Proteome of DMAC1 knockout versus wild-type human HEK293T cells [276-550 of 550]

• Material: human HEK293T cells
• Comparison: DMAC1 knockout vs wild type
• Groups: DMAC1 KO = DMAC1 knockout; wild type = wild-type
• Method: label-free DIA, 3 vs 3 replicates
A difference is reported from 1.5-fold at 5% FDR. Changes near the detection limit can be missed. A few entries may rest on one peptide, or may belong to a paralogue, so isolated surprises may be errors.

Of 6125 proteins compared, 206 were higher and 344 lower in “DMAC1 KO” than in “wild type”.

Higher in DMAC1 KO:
• Bifunctional 3'-phosphoadenosine 5'-phosphosulfate synthase 2 (PAPSS2)  1.7x, 3/3 agree, q=0.0001
• Solute carrier family 2, facilitated glucose transporter member 1 (SLC2A1)  1.7x, 3/3 agree, q=0.0007
• Asparagine synthetase [glutamine-hydrolyzing] (ASNS)  1.7x, 3/3 agree, q=0.0003
• Acyl-CoA dehydrogenase family member 11 (ACAD11)  1.7x, 3/3 agree, q=0.0003
• Phospholipid hydroperoxide glutathione peroxidase GPX4 (GPX4)  1.7x, 3/3 agree, q=0.0002
• Pyrroline-5-carboxylate reductase 2 (PYCR2)  1.7x, 3/3 agree, q=0.0002
• Major facilitator superfamily domain-containing protein 3 (MFSD3)  1.7x, 3/3 agree, q=0.009
• Solute carrier family 41 member 3 (SLC41A3)  1.7x, 3/3 agree, q=0.02
• Vimentin (VIM)  1.7x, 3/3 agree, q=0.0001
• Solute carrier family 25 member 35 (SLC25A35)  1.7x, 3/3 agree, q=0.03
• Inositol polyphosphate 1-phosphatase (INPP1)  1.7x, 3/3 agree, q=0.0003
• Alpha-internexin (INA)  1.7x, 3/3 agree, q=0.0001
• Microtubule-associated protein 1B (MAP1B)  1.7x, 3/3 agree, q=0.0001
• Beta-adducin (ADD2)  1.7x, 3/3 agree, q=0.0005
• Methyl-CpG-binding protein 2 (MECP2)  1.7x, 3/3 agree, q=0.0001
• Spindle and centriole-associated protein 1 (SPICE1)  1.7x, 3/3 agree, q=0.004
• Dipeptidyl peptidase 1 (CTSC)  1.7x, 3/3 agree, q=0.001
• Probable cysteine--tRNA ligase, mitochondrial (CARS2)  1.7x, 3/3 agree, q=0.04
• Testin (TES)  1.7x, 3/3 agree, q=0.0007
• Cytochrome c oxidase copper chaperone (COX17)  1.7x, 3/3 agree, q=0.04
• Transmembrane protein 11, mitochondrial (TMEM11)  1.7x, 3/3 agree, q=0.004
• Mitochondrial 2-oxodicarboxylate carrier (SLC25A21)  1.7x, 3/3 agree, q=0.0004
• SH3 domain-containing kinase-binding protein 1 (SH3KBP1)  1.7x, 3/3 agree, q=0.01
• Argininosuccinate lyase (ASL)  1.7x, 3/3 agree, q=0.0005
• Probable N-acetyltransferase 14 (NAT14)  1.7x, 3/3 agree, q=0.002
• Bcl2-associated agonist of cell death (BAD)  1.7x, 3/3 agree, q=0.009
• Catechol O-methyltransferase domain-containing protein 1 (COMTD1)  1.7x, 3/3 agree, q=0.0007
• Macrophage migration inhibitory factor (MIF)  1.6x, 3/3 agree, q=0.02
• NAD-dependent protein deacetylase sirtuin-2 (SIRT2)  1.6x, 3/3 agree, q=0.0002
• Argininosuccinate synthase (ASS1)  1.6x, 3/3 agree, q=0.04
• Steroid hormone receptor ERR1 (ESRRA)  1.6x, 3/3 agree, q=0.01
• N-acetylgalactosaminyltransferase 7 (GALNT7)  1.6x, 3/3 agree, q=0.0009
• Serine protease HTRA2, mitochondrial (HTRA2)  1.6x, 3/3 agree, q=0.0007
• IQ calmodulin-binding motif-containing protein 1 (IQCB1)  1.6x, 3/3 agree, q=0.009
• Long-chain-fatty-acid--CoA ligase 1 (ACSL1)  1.6x, 3/3 agree, q=0.0004
• Alanine aminotransferase 2 (GPT2)  1.6x, 3/3 agree, q=0.0004
• Basement membrane-specific heparan sulfate proteoglycan core protein (HSPG2)  1.6x, 3/3 agree, q=0.0006
• PDZ and LIM domain protein 3 (PDLIM3)  1.6x, 3/3 agree, q=0.0004
• Protein arginine N-methyltransferase 6 (PRMT6)  1.6x, 3/3 agree, q=0.002
• Phospholipid scramblase 3 (PLSCR3)  1.6x, 3/3 agree, q=0.01
• TSC22 domain family protein 4 (TSC22D4)  1.6x, 3/3 agree, q=0.002
• Plexin-B2 (PLXNB2)  1.6x, 3/3 agree, q=0.001
• Retinol-binding protein 1 (RBP1)  1.6x, 3/3 agree, q=0.0003
• Serine racemase (SRR)  1.6x, 3/3 agree, q=0.0006
• Serpin H1 (SERPINH1)  1.6x, 3/3 agree, q=0.0002
• Ganglioside GM2 activator (GM2A)  1.6x, 3/3 agree, q=0.001
• Solute carrier family 12 member 4 (SLC12A4)  1.6x, 3/3 agree, q=0.001
• Ephrin type-A receptor 2 (EPHA2)  1.6x, 3/3 agree, q=0.03
• PRA1 family protein 2 (PRAF2)  1.6x, 3/3 agree, q=0.0009
• Peroxisomal membrane protein 11B (PEX11B)  1.6x, 3/3 agree, q=0.002
• Tumor necrosis factor receptor type 1-associated DEATH domain protein (TRADD)  1.6x, 3/3 agree, q=0.03
• Proteasome assembly chaperone 4 (PSMG4)  1.6x, 3/3 agree, q=0.005
• CD166 antigen (ALCAM)  1.6x, 3/3 agree, q=0.004
• UDP-glucose 4-epimerase (GALE)  1.6x, 3/3 agree, q=0.003
• Proteasome activator complex subunit 1 (PSME1)  1.6x, 3/3 agree, q=0.0003
• Nectin-2 (NECTIN2)  1.6x, 3/3 agree, q=0.0005
• Alpha-1,6-mannosylglycoprotein 6-beta-N-acetylglucosaminyltransferase A (MGAT5)  1.6x, 3/3 agree, q=0.02
• Lysophosphatidylcholine acyltransferase 1 (LPCAT1)  1.6x, 3/3 agree, q=0.001
• Follistatin-related protein 1 (FSTL1)  1.6x, 3/3 agree, q=0.005
• CDP-diacylglycerol--inositol 3-phosphatidyltransferase (CDIPT)  1.6x, 3/3 agree, q=0.02
• Bifunctional methylenetetrahydrofolate dehydrogenase/cyclohydrolase, mitochondrial (MTHFD2)  1.6x, 3/3 agree, q=0.0005
• Shugoshin 1 (SGO1)  1.6x, 3/3 agree, q=0.001
• Microsomal glutathione S-transferase 1 (MGST1)  1.6x, 3/3 agree, q=0.0007
• Rab GDP dissociation inhibitor alpha (GDI1)  1.6x, 3/3 agree, q=0.0002
• Ras GTPase-activating-like protein IQGAP2 (IQGAP2)  1.6x, 3/3 agree, q=0.003
• Desmocollin-2 (DSC2)  1.6x, 3/3 agree, q=0.02
• Lysophospholipid acyltransferase LPCAT4 (LPCAT4)  1.6x, 3/3 agree, q=0.01
• Transgelin-2 (TAGLN2)  1.6x, 3/3 agree, q=0.01
• Adenosine 5'-monophosphoramidase HINT2 (HINT2)  1.6x, 3/3 agree, q=0.004
• ERO1-like protein beta (ERO1B)  1.6x, 3/3 agree, q=0.002
• F-box/LRR-repeat protein 20 (FBXL20)  1.6x, 3/3 agree, q=0.02
• Protein kinase C and casein kinase substrate in neurons protein 3 (PACSIN3)  1.6x, 3/3 agree, q=0.0003
• Protein RUFY3 (RUFY3)  1.6x, 3/3 agree, q=0.003
• Syntaxin-3 (STX3)  1.6x, 3/3 agree, q=0.01
• Signal-induced proliferation-associated protein 1 (SIPA1)  1.5x, 3/3 agree, q=0.01
• Flavin reductase (NADPH) (BLVRB)  1.5x, 3/3 agree, q=0.01
• TBC1 domain family member 17 (TBC1D17)  1.5x, 3/3 agree, q=0.004
• Galactokinase (GALK1)  1.5x, 3/3 agree, q=0.0003
• Kinesin-like protein KIF1A (KIF1A)  1.5x, 3/3 agree, q=0.001
• Torsin-1A (TOR1A)  1.5x, 3/3 agree, q=0.001
• Magnesium-dependent phosphatase 1 (MDP1)  1.5x, 3/3 agree, q=0.001
• Phosphopantothenate--cysteine ligase (PPCS)  1.5x, 3/3 agree, q=0.0003
• SHC-transforming protein 1 (SHC1)  1.5x, 3/3 agree, q=0.001
• Lon protease homolog, mitochondrial (LONP1)  1.5x, 3/3 agree, q=0.0003
• Phosphatidylglycerophosphatase and protein-tyrosine phosphatase 1 (PTPMT1)  1.5x, 3/3 agree, q=0.003
• Catechol O-methyltransferase (COMT)  1.5x, 3/3 agree, q=0.001
• Poliovirus receptor (PVR)  1.5x, 3/3 agree, q=0.003
• Protoporphyrinogen oxidase (PPOX)  1.5x, 3/3 agree, q=0.004
• 3-hydroxyisobutyrate dehydrogenase, mitochondrial (HIBADH)  1.5x, 3/3 agree, q=0.0003
• Protein PAXX (PAXX)  1.5x, 3/3 agree, q=0.0003
• DNA topoisomerase 2-alpha (TOP2A)  1.5x, 3/3 agree, q=0.0003
• Choline transporter-like protein 2 (SLC44A2)  1.5x, 3/3 agree, q=0.003
• DNA-binding protein RFX5 (RFX5)  1.5x, 3/3 agree, q=0.002
• NADP-dependent malic enzyme (ME1)  1.5x, 3/3 agree, q=0.002
• Kinesin-like protein KIF2C (KIF2C)  1.5x, 3/3 agree, q=0.0003
• Glucoside xylosyltransferase 1 (GXYLT1)  1.5x, 3/3 agree, q=0.007
• UV excision repair protein RAD23 homolog A (RAD23A)  1.5x, 3/3 agree, q=0.0006
• Histone H1.10 (H1-10)  1.5x, 3/3 agree, q=0.0003
• GEM-interacting protein (GMIP)  1.5x, 3/3 agree, q=0.02
• Acid sphingomyelinase-like phosphodiesterase 3b (SMPDL3B)  1.5x, 3/3 agree, q=0.001
• Endoplasmic reticulum metallopeptidase 1 (ERMP1)  1.5x, 3/3 agree, q=0.0003
• Serine/threonine-protein kinase ULK3 (ULK3)  1.5x, 3/3 agree, q=0.005
• Coronin-1A (CORO1A)  1.5x, 3/3 agree, q=0.003
• Mitochondrial potassium channel ATP-binding subunit (ABCB8)  1.5x, 3/3 agree, q=0.002
• Tissue alpha-L-fucosidase (FUCA1)  1.5x, 3/3 agree, q=0.0006
• Fascin (FSCN1)  1.5x, 3/3 agree, q=0.0003
• Nuclear pore membrane glycoprotein 210 (NUP210)  1.5x, 3/3 agree, q=0.0003
• Nestin (NES)  1.5x, 3/3 agree, q=0.002
• Endophilin-B2 (SH3GLB2)  1.5x, 3/3 agree, q=0.0003
• Zinc finger FYVE domain-containing protein 1 (ZFYVE1)  1.5x, 3/3 agree, q=0.05
• Phospholysine phosphohistidine inorganic pyrophosphate phosphatase (LHPP)  1.5x, 3/3 agree, q=0.02
• Mitogen-activated protein kinase 12 (MAPK12)  1.5x, 3/3 agree, q=0.03
• D-3-phosphoglycerate dehydrogenase (PHGDH)  1.5x, 3/3 agree, q=0.0003

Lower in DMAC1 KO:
• F-box only protein 21 (FBXO21)  1.9x, 3/3 agree, q=0.005
• RNA-binding protein NOB1 (NOB1)  1.9x, 3/3 agree, q=9e-05
• Angio-associated migratory cell protein (AAMP)  1.9x, 3/3 agree, q=0.0002
• Interferon regulatory factor 2-binding protein 2 (IRF2BP2)  1.9x, 3/3 agree, q=9e-05
• Cobalamin trafficking protein CblD (MMADHC)  1.9x, 2/2 agree, q=0.0009
• Phosphatidylinositol-3,5-bisphosphate 3-phosphatase MTMR3 (MTMR3)  1.9x, 3/3 agree, q=0.04
• tRNA (guanosine(18)-2'-O)-methyltransferase TARBP1 (TARBP1)  1.9x, 3/3 agree, q=0.0003
• Mortality factor 4-like protein 2 (MORF4L2)  1.9x, 3/3 agree, q=0.0004
• Actin-related protein 5 (ACTR5)  1.8x, 3/3 agree, q=0.0003
• Muskelin (MKLN1)  1.8x, 3/3 agree, q=0.0006
• General transcription factor IIH subunit 2 (GTF2H2)  1.8x, 3/3 agree, q=0.0007
• Ubiquitin-conjugating enzyme E2 T (UBE2T)  1.8x, 3/3 agree, q=0.0001
• Pantothenate kinase 2, mitochondrial (PANK2)  1.8x, 3/3 agree, q=0.002
• HLA class I histocompatibility antigen, A alpha chain (HLA-A)  1.8x, 3/3 agree, q=0.0005
• Alpha-ketoglutarate dehydrogenase component 4 (KGD4)  1.8x, 3/3 agree, q=0.04
• Zinc finger CCCH-type with G patch domain-containing protein (ZGPAT)  1.8x, 3/3 agree, q=0.001
• DNA-directed RNA polymerase II subunit RPB11-a (POLR2J)  1.8x, 3/3 agree, q=0.03
• NADH dehydrogenase [ubiquinone] iron-sulfur protein 8, mitochondrial (NDUFS8)  1.8x, 3/3 agree, q=0.04
• HLA class I histocompatibility antigen, B alpha chain (HLA-B)  1.8x, 3/3 agree, q=0.001
• Elongator complex protein 6 (ELP6)  1.8x, 2/2 agree, q=0.003
• Protein ecdysoneless homolog (ECD)  1.8x, 3/3 agree, q=0.0002
• E3 ubiquitin-protein ligase UHRF2 (UHRF2)  1.8x, 3/3 agree, q=0.0009
• Peroxisomal ATPase PEX1 (PEX1)  1.8x, 3/3 agree, q=0.02
• Renin receptor (ATP6AP2)  1.8x, 3/3 agree, q=0.0001
• Destrin (DSTN)  1.8x, 3/3 agree, q=0.0001
• Uridine-cytidine kinase 2 (UCK2)  1.8x, 3/3 agree, q=0.0005
• Kelch-like protein 41 (KLHL41)  1.8x, 3/3 agree, q=0.05
• Ribosome-binding protein 1 (RRBP1)  1.8x, 3/3 agree, q=0.0001
• Protein FAM117B (FAM117B)  1.8x, 3/3 agree, q=0.002
• Chromodomain-helicase-DNA-binding protein 6 (CHD6)  1.8x, 3/3 agree, q=0.007
• Histone chaperone ASF1B (ASF1B)  1.8x, 3/3 agree, q=0.02
• Ras GTPase-activating protein-binding protein 2 (G3BP2)  1.8x, 3/3 agree, q=0.0003
• Translation initiation factor eIF2B subunit beta (EIF2B2)  1.8x, 3/3 agree, q=0.0001
• Proline-rich protein 3 (PRR3)  1.8x, 3/3 agree, q=0.01
• tRNA N(3)-cytidine methyltransferase METTL2B (METTL2B)  1.8x, 3/3 agree, q=0.001
• DNA-directed RNA polymerase II subunit RPB3 (POLR2C)  1.8x, 3/3 agree, q=0.0002
• Ras GTPase-activating protein-binding protein 1 (G3BP1)  1.8x, 3/3 agree, q=0.0001
• Zinc finger protein 428 (ZNF428)  1.7x, 3/3 agree, q=0.0001
• Probable ATP-dependent RNA helicase DDX28 (DDX28)  1.7x, 3/3 agree, q=0.003
• Prefoldin subunit 5 (PFDN5)  1.7x, 3/3 agree, q=0.01
• E3 ubiquitin-protein ligase RNF181 (RNF181)  1.7x, 3/3 agree, q=0.002
• Cingulin-like protein 1 (CGNL1)  1.7x, 3/3 agree, q=0.007
• Tuberin (TSC2)  1.7x, 3/3 agree, q=0.0004
• Transcription factor AP-4 (TFAP4)  1.7x, 3/3 agree, q=0.002
• DNA polymerase alpha catalytic subunit (POLA1)  1.7x, 3/3 agree, q=0.0001
• Nuclear protein AMMECR1 (AMMECR1)  1.7x, 3/3 agree, q=0.002
• DNA-directed RNA polymerases I, II, and III subunit RPABC4 (POLR2K)  1.7x, 3/3 agree, q=0.0005
• E3 ubiquitin-protein ligase BRE1B (RNF40)  1.7x, 3/3 agree, q=0.0001
• ATP-binding cassette sub-family F member 2 (ABCF2)  1.7x, 3/3 agree, q=0.0002
• F-box only protein 44 (FBXO44)  1.7x, 3/3 agree, q=0.02
• Protein arginine N-methyltransferase 3 (PRMT3)  1.7x, 3/3 agree, q=0.0003
• Protein PRRC2B (PRRC2B)  1.7x, 3/3 agree, q=0.001
• Coiled-coil domain-containing protein 8 (CCDC8)  1.7x, 3/3 agree, q=0.009
• DnaJ homolog subfamily A member 1 (DNAJA1)  1.7x, 3/3 agree, q=0.0003
• 18S rRNA (guanine-N(7))-methyltransferase (BUD23)  1.7x, 3/3 agree, q=0.001
• F-box only protein 3 (FBXO3)  1.7x, 3/3 agree, q=0.001
• Excitatory amino acid transporter 1 (SLC1A3)  1.7x, 3/3 agree, q=0.003
• Multifunctional methyltransferase subunit TRM112-like protein (TRMT112)  1.7x, 3/3 agree, q=0.0003
• E3 ubiquitin-protein ligase RNF34 (RNF34)  1.7x, 3/3 agree, q=0.008
• Lymphocyte antigen 75 (LY75/CD302)  1.7x, 2/2 agree, q=0.01
• NADH dehydrogenase [ubiquinone] 1 beta subcomplex subunit 6 (NDUFB6)  1.7x, 3/3 agree, q=0.008
• Centromere protein M (CENPM)  1.7x, 3/3 agree, q=0.001
• Retinoid-inducible serine carboxypeptidase (SCPEP1)  1.7x, 3/3 agree, q=0.006
• Double-stranded RNA-binding protein Staufen homolog 1 (STAU1)  1.7x, 3/3 agree, q=0.0002
• Transcriptional regulator Kaiso (ZBTB33)  1.7x, 3/3 agree, q=0.001
• Integrator complex assembly factor BRAT1 (BRAT1)  1.7x, 3/3 agree, q=0.0003
• L-lactate dehydrogenase A chain (LDHA)  1.7x, 3/3 agree, q=0.0002
• HEAT repeat-containing protein 5B (HEATR5B)  1.7x, 3/3 agree, q=0.009
• Oxysterol-binding protein-related protein 2 (OSBPL2)  1.7x, 3/3 agree, q=0.004
• Probable ATP-dependent RNA helicase DHX40 (DHX40)  1.7x, 3/3 agree, q=0.0009
• Putative RNA-binding protein Luc7-like 1 (LUC7L)  1.6x, 3/3 agree, q=0.0002
• Protein AAR2 homolog (AAR2)  1.6x, 3/3 agree, q=0.0003
• Slit homolog 2 protein (SLIT2)  1.6x, 3/3 agree, q=0.002
• Cyanocobalamin reductase / alkylcobalamin dealkylase (MMACHC)  1.6x, 3/3 agree, q=0.001
• Sestrin-2 (SESN2)  1.6x, 3/3 agree, q=0.002
• Ribosome biogenesis protein SLX9 homolog (SLX9)  1.6x, 3/3 agree, q=0.0002
• La-related protein 4 (LARP4)  1.6x, 3/3 agree, q=0.002
• Nuclease EXOG, mitochondrial (EXOG)  1.6x, 3/3 agree, q=0.001
• CD81 antigen (CD81)  1.6x, 3/3 agree, q=0.006
• Programmed cell death protein 2 (PDCD2)  1.6x, 3/3 agree, q=0.0002
• Adenylyltransferase and sulfurtransferase MOCS3 (MOCS3)  1.6x, 3/3 agree, q=0.0009
• Ubiquitin-associated protein 2 (UBAP2)  1.6x, 3/3 agree, q=0.0003
• Nucleoporin Nup37 (NUP37)  1.6x, 3/3 agree, q=0.002
• Casein kinase I isoform epsilon (CSNK1E)  1.6x, 3/3 agree, q=0.0004
• Sodium/myo-inositol cotransporter (SLC5A3)  1.6x, 2/2 agree, q=0.02
• DNA (cytosine-5)-methyltransferase 1 (DNMT1)  1.6x, 3/3 agree, q=0.0002
• Ribonucleoside-diphosphate reductase subunit M2 (RRM2)  1.6x, 3/3 agree, q=0.0003
• Protein O-glucosyltransferase 2 (POGLUT2)  1.6x, 3/3 agree, q=0.005
• CD151 antigen (CD151)  1.6x, 3/3 agree, q=0.001
• YTH domain-containing family protein 1 (YTHDF1)  1.6x, 3/3 agree, q=0.003
• LIM and senescent cell antigen-like-containing domain protein 1 (LIMS1)  1.6x, 3/3 agree, q=0.001
• Nuclear pore complex protein Nup133 (NUP133)  1.6x, 3/3 agree, q=0.0002
• Acetyl-CoA acetyltransferase, cytosolic (ACAT2)  1.6x, 3/3 agree, q=0.0002
• Protein preY, mitochondrial (PYURF)  1.6x, 3/3 agree, q=0.04
• Non-homologous end-joining factor 1 (NHEJ1)  1.6x, 3/3 agree, q=0.0002
• Transcription factor E2F3 (E2F3)  1.6x, 3/3 agree, q=0.008
• Zinc finger CCHC domain-containing protein 3 (ZCCHC3)  1.6x, 3/3 agree, q=0.0002
• Uracil-DNA glycosylase (UNG)  1.6x, 3/3 agree, q=0.0004
• Ankyrin repeat and SOCS box protein 6 (ASB6)  1.6x, 3/3 agree, q=0.001
• Thioredoxin domain-containing protein 9 (TXNDC9)  1.6x, 3/3 agree, q=0.0002
• BTB/POZ domain-containing protein KCTD5 (KCTD5)  1.6x, 3/3 agree, q=0.0005
• Mitochondrial import inner membrane translocase subunit Tim23 (TIMM23)  1.6x, 3/3 agree, q=0.006
• Syndecan-2 (SDC2)  1.6x, 3/3 agree, q=0.04
• Anaphase-promoting complex subunit 16 (ANAPC16)  1.6x, 2/2 agree, q=0.005
• Thymidylate synthase (TYMS)  1.6x, 3/3 agree, q=0.0002
• DNA-directed RNA polymerase I subunit RPA12 (POLR1H)  1.6x, 3/3 agree, q=0.004
• Reactive oxygen species modulator 1 (ROMO1)  1.6x, 3/3 agree, q=0.0007
• 1-phosphatidylinositol 4,5-bisphosphate phosphodiesterase gamma-1 (PLCG1)  1.6x, 3/3 agree, q=0.0003
• Transcription and mRNA export factor ENY2 (ENY2)  1.6x, 3/3 agree, q=0.007
• Protein LTV1 homolog (LTV1)  1.6x, 3/3 agree, q=0.004
• Mitochondrial fission factor (MFF)  1.6x, 3/3 agree, q=0.001
• Methionine aminopeptidase 2 (METAP2)  1.6x, 3/3 agree, q=0.0003
• Guanine nucleotide-binding protein G(s) subunit alpha isoforms short (GNAS)  1.6x, 3/3 agree, q=0.0002
• CCHC-type zinc finger nucleic acid binding protein (CNBP)  1.6x, 3/3 agree, q=0.002
• E3 ubiquitin-protein ligase RNF138 (RNF138)  1.6x, 3/3 agree, q=0.0006
• Protein Jade-1 (JADE1)  1.6x, 2/2 agree, q=0.05
• Arfaptin-2 (ARFIP2)  1.6x, 3/3 agree, q=0.0003
• GTPase Era, mitochondrial (ERAL1)  1.6x, 3/3 agree, q=0.04
• E3 ubiquitin-protein ligase UHRF1 (UHRF1)  1.5x, 3/3 agree, q=0.0002
• Large ribosomal subunit protein bL27m (MRPL27)  1.5x, 2/2 agree, q=0.005
• ATP-dependent DNA helicase Q4 (RECQL4)  1.5x, 3/3 agree, q=0.04
• Nardilysin (NRDC)  1.5x, 3/3 agree, q=0.0003
• Protein tweety homolog 3 (TTYH3)  1.5x, 2/2 agree, q=0.005
• Origin recognition complex subunit 4 (ORC4)  1.5x, 3/3 agree, q=0.0003
• Ribosome biogenesis protein NOP53 (NOP53)  1.5x, 3/3 agree, q=0.001
• Phosphatidylinositol 4-phosphate 3-kinase C2 domain-containing subunit alpha (PIK3C2A)  1.5x, 3/3 agree, q=0.001
• Mitochondrial assembly of ribosomal large subunit protein 1 (MALSU1)  1.5x, 3/3 agree, q=0.03
• NADH dehydrogenase [ubiquinone] iron-sulfur protein 2, mitochondrial (NDUFS2)  1.5x, 3/3 agree, q=0.01
• DNA polymerase alpha subunit B (POLA2)  1.5x, 3/3 agree, q=0.0006
• Midasin (MDN1)  1.5x, 3/3 agree, q=0.0003
• DNA primase small subunit (PRIM1)  1.5x, 3/3 agree, q=0.0008
• Crooked neck-like protein 1 (CRNKL1)  1.5x, 3/3 agree, q=0.0003
• Small ribosomal subunit protein bS6m (MRPS6)  1.5x, 3/3 agree, q=0.0004
• E3 ubiquitin-protein ligase BRE1A (RNF20)  1.5x, 3/3 agree, q=0.0003
• Eukaryotic initiation factor 4A-I (EIF4A1)  1.5x, 3/3 agree, q=0.0003
• Kinesin-like protein KIF15 (KIF15)  1.5x, 3/3 agree, q=0.002
• NADH dehydrogenase [ubiquinone] 1 alpha subcomplex subunit 13 (NDUFA13)  1.5x, 3/3 agree, q=0.0006
• mRNA decay activator protein ZFP36L2 (ZFP36L2)  1.5x, 2/2 agree, q=0.04
• Anaphase-promoting complex subunit 7 (ANAPC7)  1.5x, 3/3 agree, q=0.0003
• Rho GTPase-activating protein SYDE1 (SYDE1)  1.5x, 3/3 agree, q=0.03
• FERM, ARHGEF and pleckstrin domain-containing protein 2 (FARP2)  1.5x, 3/3 agree, q=0.003
• Prosaposin (PSAP)  1.5x, 3/3 agree, q=0.004
• Protein-associating with the carboxyl-terminal domain of ezrin (SCYL3)  1.5x, 2/2 agree, q=0.05
• Calcium-binding and coiled-coil domain-containing protein 2 (CALCOCO2)  1.5x, 3/3 agree, q=0.002
• YTH domain-containing family protein 3 (YTHDF3)  1.5x, 3/3 agree, q=0.0003
• Prefoldin subunit 4 (PFDN4)  1.5x, 3/3 agree, q=0.02
• E3 ubiquitin-protein ligase RNF167 (RNF167)  1.5x, 3/3 agree, q=0.004
• MIT domain-containing protein 1 (MITD1)  1.5x, 3/3 agree, q=0.004
• E3 ubiquitin-protein ligase E3D (UBE3D)  1.5x, 3/3 agree, q=0.01
• Endothelin-converting enzyme 1 (ECE1)  1.5x, 3/3 agree, q=0.01
• Mediator of RNA polymerase II transcription subunit 12 (MED12)  1.5x, 3/3 agree, q=0.004
• Integrator complex assembly factor WDR73 (WDR73)  1.5x, 3/3 agree, q=0.0003
• Progestin and adipoQ receptor family member 4 (PAQR4)  1.5x, 3/3 agree, q=0.002
• Outer kinetochore KNL1 complex subunit ZWINT (ZWINT)  1.5x, 3/3 agree, q=0.01
• DNA primase large subunit (PRIM2)  1.5x, 3/3 agree, q=0.0005
• DNA repair protein RAD51 homolog 3 (RAD51C)  1.5x, 3/3 agree, q=0.001
• NADH dehydrogenase [ubiquinone] iron-sulfur protein 3, mitochondrial (NDUFS3)  1.5x, 3/3 agree, q=0.0003
• Cyclin-H (CCNH)  1.5x, 3/3 agree, q=0.0006
• Integrator complex subunit 7 (INTS7)  1.5x, 3/3 agree, q=0.002
• Ran GTPase-activating protein 1 (RANGAP1)  1.5x, 3/3 agree, q=0.0003
• Zinc finger CCCH-type antiviral protein 1-like (ZC3HAV1L)  1.5x, 3/3 agree, q=0.003
• Cytosolic iron-sulfur assembly component 3 (CIAO3)  1.5x, 3/3 agree, q=0.007